Seizure 6-like protein 2 (SEZ6L2), Homo sapiens

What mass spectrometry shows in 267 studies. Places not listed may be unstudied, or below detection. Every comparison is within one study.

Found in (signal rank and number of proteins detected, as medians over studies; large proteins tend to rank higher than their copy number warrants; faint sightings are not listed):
* entorhinal cortex — no. 320 of 4800 (1 study)
* perirhinal cortex — no. 420 of 4900 (1 study)
* cerebrospinal fluid — no. 260 of 780 (27 studies, middle half 200 to 290)
* Ewing sarcoma cells — no. 830 of 7300 (1 study)
* aqueous humor — no. 470 of 1400 (2 studies)
* dentate gyrus — no. 960 of 4900 (1 study)
* vitreous humor — no. 340 of 600 (2 studies, 260 to 420)
* semen — no. 480 of 720 (1 study)
* Merkel cell carcinoma xenograft tumor (Homo sapiens with Mus musculus) — no. 2000 of 11000 (1 study)
* urine — no. 830 of 1700 (6 studies, 340 to 1500)
* brain — no. 1400 of 5100 (3 studies, 1300 to 2900)
* choroid plexus organoids — no. 1600 of 6300 (1 study)
* AGS cells — no. 1700 of 6500 (2 studies, 1500 to 1900)
* OV231 cells — no. 2000 of 7200 (1 study)
* induced hepatocytes — no. 1800 of 5900 (1 study)
* frontal cortex — no. 1500 of 3700 (4 studies, 1000 to 3900)
* iPSC-derived neurons — no. 2100 of 6800 (4 studies, 1200 to 2700)
* NBL-S cells — no. 1700 of 3900 (1 study)
* cerebral cortex — no. 2000 of 5600 (3 studies, 1800 to 3100)
* medulloblastoma tumor — no. 2500 of 8300 (1 study)
* CA1 region of hippocampus — no. 2000 of 5300 (1 study)
* A2780 cells — no. 2400 of 7600 (2 studies, 860 to 4000)
* BE(2)-C cells — no. 2400 of 7400 (1 study)
* NB1 cells — no. 2600 of 8300 (2 studies, 1600 to 3700)
* induced neurons — no. 2400 of 7000 (4 studies, 1400 to 3800)
* SH-SY5Y cells — no. 2500 of 7500 (9 studies, middle half 2400 to 3600)
* prefrontal cortex — no. 2700 of 8500 (1 study)
* cerebellum — no. 1700 of 3300 (3 studies, 1500 to 1800)
* motor cortex — no. 1700 of 3000 (1 study)
* TT cells — no. 2700 of 8100 (1 study)
* temporal cortex — no. 2100 of 4800 (2 studies, 2100 to 2200)
* pancreatic islets — no. 2600 of 6900 (1 study)
* COR-L24 cells — no. 3000 of 8500 (1 study)
* midbrain organoids — no. 1700 of 2500 (1 study)
* iPSC-derived midbrain dopaminergic neurons — no. 2800 of 6800 (2 studies, 2100 to 3500)
* LGG275 astrocytoma cells — no. 2500 of 5300 (1 study)
* UPMD2 cells — no. 2000 of 3200 (1 study)
* iPSC-derived cortical neurons — no. 2600 of 5500 (2 studies, 1800 to 3300)
* MD55A3 cells — no. 3200 of 7700 (1 study)
* pheochromocytoma cells — no. 2200 of 3600 (1 study)
* Purkinje cells — no. 2100 of 3400 (1 study)
* stem cell-derived islets — no. 2500 of 4700 (1 study)
* BT-549 cells — no. 3100 of 7200 (2 studies, 2400 to 3800)
* SK-N-BE(2)-C cells — no. 2600 of 4700 (1 study)
* hippocampus — no. 2600 of 4800 (3 studies, 2200 to 3100)
* medulloblastoma — no. 3400 of 7700 (2 studies, 2500 to 4300)
* NCI-H2030 cells — no. 3000 of 5600 (2 studies, 2800 to 3200)
* pancreatic neuroendocrine neoplasm — no. 3400 of 7000 (1 study)
* SW480 cells — no. 3600 of 7500 (2 studies, 3500 to 3600)
* lentoid bodies — no. 3900 of 8700 (1 study)
* MAST109 cells — no. 3900 of 8700 (1 study)
* cortical organoids — no. 3000 of 4900 (3 studies, 2300 to 3100)
* D283 Med cells — no. 4200 of 9600 (1 study)
* MCF7 cells — no. 3500 of 6600 (10 studies, middle half 2700 to 4000)
* iPSC-derived neuronal cells — no. 3800 of 7600 (1 study)
* KCNR cells — no. 4100 of 8700 (1 study)
* PANC-1 cells — no. 3900 of 7800 (3 studies, 3400 to 4900)
* Mast97 cells — no. 4100 of 8700 (1 study)
* T47D cells — no. 3500 of 6400 (2 studies, 3100 to 4000)
* adrenal gland — no. 3600 of 6300 (1 study)
* iPSC-derived neural cells — no. 4100 of 8300 (1 study)
* pancreatic cancer cells — no. 3500 of 5900 (2 studies, 2200 to 4900)
* MCF7 and T47D cells — no. 4000 of 7400 (1 study)
* SK-N-BE(2) cells — no. 3800 of 6600 (2 studies, 3600 to 4000)
* brain organoids (Homo sapiens with Oropouche virus) — no. 3400 of 5200 (1 study)
* HEK293 cells — no. 4400 of 8700 (3 studies, 3600 to 5000)
* OV81.2 cells — no. 4100 of 7200 (1 study)
* PEO1 cells — no. 3800 of 6300 (1 study)
* cerebral organoids — no. 4000 of 6800 (5 studies, 2200 to 4500)
* iPSC-derived astrocytes — no. 4100 of 6900 (3 studies, 2500 to 4400)
* cultured cancer cells — no. 4500 of 8300 (1 study)
* astrocytes (Homo sapiens with Human immunodeficiency virus 1 with Severe acute respiratory syndrome coronavirus 2) — no. 3700 of 5600 (1 study)
* NCI-H660 cells — no. 4800 of 9500 (1 study)
* PC-3 cells — no. 4300 of 7600 (3 studies, 4300 to 5400)
* VL-17A cells — no. 3900 of 6100 (1 study)
* MEL202 R625G-DEG cells — no. 4400 of 7900 (1 study)
* A-498 cells — no. 4300 of 7400 (1 study)
* ARPE-19 cells — no. 4600 of 8300 (1 study)
* MDA-MB-231 cells — no. 4600 of 8200 (4 studies, 3100 to 6200)
* white matter — no. 4200 of 6900 (1 study)
* Panc 10.05 cells — no. 3800 of 5500 (1 study)
* astrocytes (Homo sapiens with Severe acute respiratory syndrome coronavirus 2) — no. 3800 of 5600 (1 study)
* VCaP cells — no. 4300 of 7100 (1 study)
* SK-MEL-28 cells — no. 5400 of 11000 (1 study)
* cancer cell lines — no. 4400 of 7300 (1 study)
* hESC-derived organoids — no. 4400 of 7200 (1 study)
* jejunal enteroids — no. 4300 of 6700 (1 study)
* U-87 MG cells — no. 4700 of 7900 (2 studies, 4000 to 5400)
* SU.86.86 cells — no. 4700 of 7900 (1 study)
* LNCaP cells — no. 4200 of 6300 (1 study)
* A375 cells — no. 4600 of 7400 (2 studies, 3600 to 5600)
* prostate cancer organoids — no. 4500 of 7100 (1 study)
* AsPC-1 cells — no. 4400 of 6700 (1 study)
* HepG2 cells — no. 4600 of 7200 (9 studies, middle half 3100 to 5400)
* EA.hy926 cells — no. 4800 of 7900 (2 studies, 4700 to 5000)
* HEK293T cells — no. 4700 of 7300 (4 studies, 3500 to 5600)
* A431 cells — no. 4900 of 7900 (1 study)
* Calu-3 cells — no. 4700 of 7400 (2 studies)
* HCT116 cells — no. 4500 of 6700 (11 studies, middle half 3600 to 5000)
* MFM223 and MDA-MB-231 cells — no. 4600 of 6900 (1 study)
* iPSC-derived retinal pigment epithelium — no. 4800 of 7600 (1 study)
* KYSE-270 cells — no. 5100 of 8300 (1 study)
* NCI-H1568 cells — no. 4700 of 7200 (1 study)
* induced pluripotent stem cells — no. 5000 of 8000 (5 studies, 2700 to 6300)
* iPSC-derived dopaminergic neurons — no. 5300 of 8800 (1 study)
* U2OS cells — no. 5300 of 8700 (3 studies, 3800 to 5900)
* A549 cells — no. 5100 of 8000 (5 studies, 3500 to 6000)
* 22Rv1 cells — no. 4800 of 7000 (2 studies, 4600 to 4900)
* EBC-1 cells — no. 4800 of 7100 (1 study)
* H441 cells — no. 5100 of 7600 (1 study)
* HT-29 cells — no. 5200 of 7500 (1 study)
* HAP1 cells — no. 5700 of 9000 (2 studies, 4900 to 6400)
* prostate cancer cells — no. 6000 of 9600 (1 study)
* OVCAR-3 cells — no. 5700 of 8700 (2 studies, 4900 to 6400)
* embryoid bodies — no. 6000 of 9500 (1 study)
* embryonic stem cells — no. 5700 of 8400 (2 studies, 5000 to 6400)
* T-REx-293 cells — no. 6000 of 8900 (1 study)
* 1321N1 cells — no. 6600 of 11000 (1 study)
* iPSC-derived cardiomyocytes — no. 6800 of 11000 (1 study)
* MDA-MB-468 cells — no. 6900 of 11000 (1 study)
* Huh7 cells — no. 7200 of 11000 (1 study)

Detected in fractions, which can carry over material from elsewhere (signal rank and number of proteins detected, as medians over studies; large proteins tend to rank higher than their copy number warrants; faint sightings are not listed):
* NB-EBC1 cells, plasma membrane — no. 380 of 5000 (1 study)
* IMR-5 cells, plasma membrane — no. 370 of 4500 (1 study)
* PANC-1 cells, culture medium — no. 220 of 1400 (2 studies, 200 to 230)
* MIA PaCa-2 cells, culture medium — no. 190 of 1100 (1 study)
* cerebrospinal fluid, depleted of abundant proteins — no. 280 of 1400 (2 studies, 210 to 340)
* SK-N-BE(2)-C cells, plasma membrane — no. 530 of 4900 (1 study)
* HFFF-TERT fibroblasts, cell surface — no. 340 of 1900 (2 studies, 320 to 360)
* PANC-1 cells, cell surface — no. 330 of 1400 (1 study)
* AsPC-1 cells, culture medium — no. 320 of 1300 (1 study)
* T128 cells, cell surface — no. 470 of 2800 (1 study)
* neuroblastoma xenograft, plasma membrane — no. 620 of 4300 (1 study)
* MCF-7 cells, extracellular vesicles — no. 420 of 2000 (1 study)
* ARPE-19 cells, early endosomes — no. 500 of 2600 (1 study)
* SH-SY5Y cells, cell surface — no. 480 of 2300 (1 study)
* NBL-S cells, plasma membrane — no. 720 of 4800 (1 study)
* ARPE-19 cells, late endosomes — no. 550 of 2400 (1 study)
* NGP cells, plasma membrane — no. 1000 of 5500 (1 study)
* Kelly cells, plasma membrane — no. 860 of 3400 (1 study)
* SW480 cells, culture medium — no. 1300 of 5100 (1 study)
* hippocampus, RIPA buffer extract — no. 1200 of 4200 (1 study)

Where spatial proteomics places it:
* golgi apparatus — SGBS adipocytes
* plasma membrane — SGBS preadipocytes

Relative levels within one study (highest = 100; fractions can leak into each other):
* autonomic ganglia cancer cell lines 100, endometrium cancer cell lines 44, prostate cancer cell lines 35, pancreas cancer cell lines 34, down to haematopoietic and lymphoid cancer cell lines 6
* MCF7 cells 100, HCC1569 cells 86, HCC1937 cells 80, BT-549 cells 70, down to HCC1187 cells 40
* MDA-MB-157 cells 100, MCF7 cells 75, HCC1143 cells 75, T47D cells 71, down to CAL-51 cells 49
* HCC1937 cells 100, MDA-MB-453 cells 79, BT-549 cells 55, HCC2157 cells 50, down to HCC1599 cells 41
* A3 cells 100, RPMI-8402 cells 37, TALL-104 cells 7, ALL-PO cells 6, down to COG-LL-319h cells 2
* TT cells 100, COR-L24 cells 86, SU.86.86 cells 25, KYSE-270 cells 20
* SK-N-AS cells 100, HEK293T cells 23, CAL-33 cells 12, Jurkat cells 9
* NCI-H2030 cells 100, MCF7 cells 52, A431 cells 36, LPS141 cells 26, down to NCI-H1975 cells 13

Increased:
* human 22Rv1 prostate cancer cells vs human RWPE-1 benign prostate epithelial cells | 22Rv1 prostate cancer cells vs benign RWPE-1 cells, both in MEM | 2.9x (n=3)
* human A375 melanoma cells | vemurafenib (24 h) vs untreated | 1.9x (n=3)
* primary human brain astrocytes cultured from healthy cortical tissue | HIV-1 and SARS-CoV-2 co-infection vs mock | 1.4x (n=3)
* cerebrospinal fluid from human donors | 1% blood spike-in vs no blood | 2x (n=4)
* 10-week cortical organoids differentiated from human induced pluripotent stem cells vs human induced pluripotent stem cells (UCLiOO017-A-1 line) | cortical organoids (IDMA medium) vs undifferentiated iPSCs | 5.5x (n=3)
* 10-week cortical organoids differentiated from human induced pluripotent stem cells vs human induced pluripotent stem cells (UCLiOO017-A-1 line) | cortical organoids (BrainPhys medium) vs undifferentiated iPSCs | 3.9x (n=3)
* cultured human cells (FamC set) | Torin plus CK2 inhibitor vs Torin alone | 1.3x (n=4)
* human neural stem cells differentiated in culture for 14 days vs human neural stem cells in culture | 14 days of differentiation (PBS) vs undifferentiated | 2.8x (n=3)
* conditioned medium of patient-derived human glioblastoma cell lines MGG4, MGG6 and MGG8 | differentiated glioma cells vs glioma stem-like cells | quantified only in differentiated cells (n=3)
* patient-derived GNS166 glioma stem cells cultured as adherent neural stem cell cultures | 5 µM FRB44 vs untreated | quantified only in FRB44 (n=4)
* human GSC456 glioblastoma stem cells | YRDC knockdown vs control knockdown, both in high threonine medium | 1.6x (n=4)
* human Hap1 cells | chloroquine vs untreated, both DDI2 knockout | 2.4x (n=2)
* human HCC827 lung adenocarcinoma cells | gefitinib-resistant HCC827/GR vs parental HCC827 | 1.6x (n=3)
* human HEK293 cells | AOX expression in COX6B1 knockout vs COX6B1 knockout | 1.8x (n=3)
* human HEK293 cells | ATP5F1B knockout vs wild type | 1.9x (n=3)
* mitoplasts from human HEK293 cells | ATPAF1, ATPAF2 and FMC1 triple knockout vs wild type | 1.8x (n=2)
* human HEK293T cells | chronic heat stress 39 °C for 4 days vs 37 °C, wild type | 1.6x (n=3)
* human HEK293T cells | chronic heat stress 39 °C for 4 days vs 37 °C, Hsp90α knockout | 2x (n=3)
* human HEK293T cells | MG132 vs DMSO in complete medium | 2x (n=4)
* human HT-1080 fibrosarcoma cells | RSL3 vs vehicle (DMSO) | 1.4x (n=3)
* human Huh7 hepatoma cells | 10 mM FAC vs untreated | 2.6x (n=4)
* human Huh7 hepatoma cells | 10 mM FAC with copper vs untreated | 2.2x (n=4)
* human IMR-32 neuroblastoma cells stably transduced with shRNA lentivirus | PHLDA1 silencing vs control shRNA | 1.8x (n=5)
* proliferative early-passage human IMR90 lung fibroblasts | DMAG-17 (3 days) vs untreated | 1.6x (n=3)
* induced hepatocytes differentiated from human iPSCs in culture vs human induced pluripotent stem cells | induced hepatocytes vs iPSCs, both control | 2.9x (n=5)
* human hiPSC-derived Ngn2-induced neurons vs human hiPSCs | Ngn2-induced neurons (18 days) vs hiPSCs | 12x (n=2)
* H9 human embryonic stem cells differentiating into induced neurons by NGN2 induction | day 4 vs day 0 of neuronal differentiation | 1.5x (n=2)
* H9 human embryonic stem cells differentiating into induced neurons by NGN2 induction | day 6 vs day 0 of neuronal differentiation | 2.9x (n=2)
* H9 human embryonic stem cells differentiating into induced neurons by NGN2 induction | day 8 vs day 0 of neuronal differentiation | 4.8x (n=2)
* H9 human embryonic stem cells differentiating into induced neurons by NGN2 induction | day 10 vs day 0 of neuronal differentiation | 5.1x (n=2)
* H9 human embryonic stem cells differentiating into induced neurons by NGN2 induction | day 12 vs day 0 of neuronal differentiation | 4.9x (n=2)
* human iPSC-derived NGN2-induced glial-free excitatory neurons (igNeurons) differentiated from iPSCs | 9 days of differentiation vs undifferentiated iPSCs | 6.8x (n=3)
* human iPSC-derived NGN2-induced glial-free excitatory neurons (igNeurons) differentiated from iPSCs | day 40 neurons vs undifferentiated iPSCs | 6.1x (n=3)
* human iPSC-derived cells carrying doxycycline-inducible NGN2, cultured feeder-free | day 7 of neuronal induction vs undifferentiated iPSCs | 7x (n=3)
* human iPSC-derived cells carrying doxycycline-inducible NGN2, cultured feeder-free | day 14 of neuronal induction vs undifferentiated iPSCs | 5.3x (n=3)
* human induced pluripotent stem cells 201B7 vs human dermal fibroblasts HDF1388 in culture | iPSC 201B7 vs parental dermal fibroblasts | quantified only in iPSC (n=3)
* human KOLF2.1J iPSCs differentiated into neurons in culture | day 7 of neuronal differentiation vs undifferentiated iPSCs | 4.3x (n=5)
* human KOLF2.1J iPSCs differentiated into neurons in culture | day 10 of neuronal differentiation vs undifferentiated iPSCs | 5.6x (n=5)
* human KOLF2.1J iPSCs differentiated into neurons in culture | day 14 of neuronal differentiation vs undifferentiated iPSCs | 5.6x (n=5)
* human KOLF2.1J iPSCs differentiated into neurons in culture | day 21 of neuronal differentiation vs undifferentiated iPSCs | 5.1x (n=5)
* human KOLF2.1J iPSCs differentiated into neurons in culture | day 28 of neuronal differentiation vs undifferentiated iPSCs | 4x (n=5)
* human Ff-I01 iPSCs differentiated into hepatocyte-like cells in 2D culture | day 13 of differentiation vs day 0 iPSCs | 2.4x (n=3)
* human K029A melanoma cells | pitavastatin (24 h) vs DMSO, in BRAF-inhibitor resistant cells | 2.4x (n=3)
* human K029A melanoma cells | chronic BRAF-inhibitor resistant vs parental, both DMSO-treated | 2.7x (n=3)
* human LNCaP prostate cancer cells vs human RWPE-1 benign prostate epithelial cells | LNCaP prostate cancer cells vs benign RWPE-1 cells, both in MEM | 2.2x (n=3)
* human LNCaP cells grown in charcoal-stripped serum medium | 10 nM R1881 vs ethanol vehicle | 2.3x (n=3)
* human MDA-MB-231 breast cancer cells | palbociclib (7 days) vs DMSO, in serum-containing medium | 1.7x (n=2)
* human MDA-MB-231 breast cancer cells | palbociclib (7 days) vs DMSO, serum-free medium for the last 24 h | 1.5x (n=3)
* human MIA PaCa-2 pancreatic cancer cells | JPH203 plus MK-2206 vs JPH203 alone | 1.4x (n=3)
* human iPSC-derived patterned motor neurons | differentiation time point 10 vs time point 1 | 9.9x (n=2)
* human PANC-1 pancreatic cancer cells | RMC-7977 (168 h) vs DMSO | 1.6x (n=3)
* human PC3 prostate cancer cells vs human RWPE-1 benign prostate epithelial cells | PC3 prostate cancer cells vs benign RWPE-1 cells, both in MEM | 2.8x (n=3)
* patient-derived organoids from metastatic prostate cancer (line B110L) | olaparib plus abiraterone (24 h) vs untreated | 1.6x (n=2)
* human SH-SY5Y neuroblastoma cells | differentiated vs undifferentiated, wild type | 3.4x (n=3)
* human SH-SY5Y neuroblastoma cells | retinoic acid in 10% FBS for 6 days vs undifferentiated | 1.5x (n=3)
* human SH-SY5Y neuroblastoma cells | retinoic acid then retinoic acid plus TPA in 10% FBS for 6 days vs undifferentiated | 1.8x (n=3)
* human SH-SY5Y neuroblastoma cells | retinoic acid then retinoic acid plus TPA in 3% FBS for 6 days vs undifferentiated | 1.8x (n=3)
* human SH-SY5Y neuroblastoma cells | differentiation for 10 days vs undifferentiated, wild type | 2x (n=3)
* intact dorsal forebrain-enriched telencephalic organoids grown from human H9 embryonic stem cells | day 90 vs day 60 | 1.4x (n=3)
* human naive pluripotent stem cells differentiated in 2D culture toward trophectoderm | 2% DMSO vs N2B27 medium without DMSO | 1.6x
* human U2OS osteosarcoma cells | Nutlin-3a (24 h) vs DMSO, in RFX7 knock-out cells | 1.5x (n=10)

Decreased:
* migrasomes purified from human 786-O renal carcinoma cells | ITM2B knockdown vs control | 1.9x (n=3)
* human A549 lung epithelial cells | A. baumannii outer membrane vesicles (100 μg/ml, 3 h) vs PBS | 1.7x (n=5)
* human A549-ACE2 cells | SARS-CoV-2 infection (24 h) vs uninfected | 1.5x (n=2)
* albumin-depleted amniotic fluid from pregnant women | about 26 weeks vs about 20 weeks of gestation | 1.6x (n=7)
* brain organoids derived from human induced pluripotent stem cells | prototypic OROV BeAn infection vs mock | 2.6x (n=3)
* brain organoids derived from human induced pluripotent stem cells | novel reassortant OROV infection vs mock | 2.2x (n=3)
* human Calu-3 cells | SARS-CoV-2 infection (24 h) vs mock | 2.2x (n=3)
* cultured human cells | covalent PIN1 inhibitor CL41 vs DMSO | 1.7x (n=2)
* cultured human cells | covalent PIN1 inhibitor CL71 vs DMSO | 1.5x (n=2)
* embryoid bodies differentiated from human H9 embryonic stem cells vs human H9 embryonic stem cells | embryoid body differentiation vs undifferentiated stem cells | 1.5x (n=3)
* hepatic progenitor cells (day 9 of differentiation) derived from human embryonic stem cells | HNF4A DNA-binding domain deletion vs wild type, at day 9 | 1.7x (n=4)
* hepatic progenitor cells (day 9 of differentiation) derived from human embryonic stem cells | HNF4A SUMO consensus motif mutant (K365R, D367A) vs wild type, at day 9 | 2.3x (n=4)
* human HepG2 hepatoma cells | acetaminophen vs DMSO vehicle | 2x (n=3)
* human HepG2 hepatoma cells | diclofenac vs DMSO vehicle | 2.4x (n=3)
* human HMC3 microglial cells | narciclasine (24 h) vs DMSO | 1.7x (n=3)
* human induced pluripotent stem cells differentiated into keratinocytes in culture | day 17 of differentiation vs day 0 | 2x (n=5)
* human iPSC-derived (KOLF2.1J) neurons differentiated for 21 days | HSV-1 (MOI 0.1, 5 days) vs mock infection | 2.1x (n=3)
* human iPSC-derived (KOLF2.1J) neurons differentiated for 21 days | HSV-1 (MOI 1, 5 days) vs mock infection | 3.2x (n=3)
* human K029A melanoma cells | pitavastatin plus GGPP vs pitavastatin alone, in BRAF-inhibitor resistant cells | 1.8x (n=3)
* membrane proteins from human lung adenocarcinoma cell lines | CL1-5 cell line vs CL1-0 cell line | 10x (n=3)
* human MCF7 breast cancer cells | long-term estrogen-deprived (LTED) vs parental, both serum-starved and unstimulated | 1.6x (n=3)
* human MCF7 breast cancer cells | tamoxifen-resistant (TAMR) vs parental, both serum-starved and unstimulated | 1.7x (n=3)
* human PaTu-8902 pancreatic cancer cells | 5 uM brequinar (7 days) vs DMSO | 1.5x (n=3)
* human SK-N-BE2 neuroblastoma cells | VZV infection (48 h) vs uninfected | 1.6x (n=12)
* PMA-differentiated human THP-1 macrophages | MVA infection (4 h) vs mock-infected (4 h) | 2.2x (n=2)
* PMA-differentiated human THP-1 macrophages | MVA infection (12 h) vs mock-infected (12 h) | 3.7x (n=2)
* PMA-differentiated human THP-1 macrophages | MVA infection with cytosine arabinoside (12 h) vs mock-infected (12 h) | 3.6x (n=2)
* PMA-differentiated human THP-1 macrophages | heat-inactivated MVA (12 h) vs mock-infected (12 h) | 1.7x (n=2)

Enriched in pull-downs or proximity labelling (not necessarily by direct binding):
* StcE E447D mucin pull-downs from human Capan-2 pancreatic cancer cell lysate vs human Capan-2 pancreatic cancer cell lysate | StcE E447D pull-down vs unenriched lysate | 4600x (n=3)
* culture medium of human 293T cells | biotinylated glycoproteins vs non-biotinylated background, parental cells | quantified only in PAR secretome (n=4)
* cell surface of human 293T cells | biotinylated glycoproteins vs non-biotinylated background, TECPR2 mutant cells | 160x (n=4)
* streptavidin pull-downs of newly synthesized extracellular matrix proteins from human NCI-H358 lung carcinoma cells grown in decellularized rat lung scaffolds | Ac4GalNAz-labelled pull-down vs vehicle (DMSO) pull-down | quantified only in scaffold Ac4GalNAz (n=3)
* streptavidin pull-downs of newly synthesized extracellular matrix proteins from human NCI-H358 lung carcinoma cell tumoroids | Ac4GalNAz-labelled pull-down vs vehicle (DMSO) pull-down | quantified only in tumoroid Ac4GalNAz (n=4)
* StcE E447D mucin pull-downs from human OVCAR-3 ovarian cancer cell lysate vs human OVCAR-3 ovarian cancer cell lysate | StcE E447D pull-down vs unenriched lysate | 110x (n=3)
* streptavidin pull-downs from patient-derived glioblastoma culture U3047MG | endocytosed biotinylated capture vs control capture, hypoxia | 40x (n=3)
* streptavidin pull-downs from patient-derived glioblastoma culture U3017MG | endocytosed biotinylated capture vs control capture, hypoxia | 10x (n=3)
* StcE E447D mucin pull-downs from human SK-BR-3 breast cancer cell lysate vs human SK-BR-3 breast cancer cell lysate | StcE E447D pull-down vs unenriched lysate | 4600x (n=3)
* streptavidin pull-downs from human U87MG glioma cells | surface-biotinylated capture vs control capture, normoxia | quantified only in Surface normoxia (n=3)
* streptavidin pull-downs from human U87MG glioma cells | endocytosed biotinylated capture vs control capture, normoxia | quantified only in Endocytosed normoxia (n=3)
* streptavidin pull-downs from human U87MG glioma cells | endocytosed biotinylated capture vs control capture, hypoxia | quantified only in Endocytosed hypoxia (n=3)

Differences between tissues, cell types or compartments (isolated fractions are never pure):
* Homo sapiens A549 cells | late vs early endosomes, infected without amphotericin B | 1.9x lower (n=3)
* extracellular vesicles isolated by density gradient from postmortem brain tissue of individuals with Alzheimer's disease | density fraction 4 (endo-lysosomal-enriched EVs) vs fraction 1 (plasma membrane-enriched EVs) | 2.4x higher (n=8)
* extracellular vesicles isolated by density gradient from postmortem brain tissue of individuals with Alzheimer's disease | density fraction 7 (mitochondria-enriched EVs) vs fraction 4 (endo-lysosomal-enriched EVs) | 1.6x lower (n=8)
* cortical brain tissue of healthy adult humans | isolated cerebral vessels vs bulk cortical tissue | 9.4x lower (n=4)
* Homo sapiens cerebrospinal fluid | extracellular vesicles vs input CSF | 3.1x lower (n=2, technical repeats)
* Homo sapiens | islets vs exocrine tissue, non-pregnant | 5.9x higher (n=6)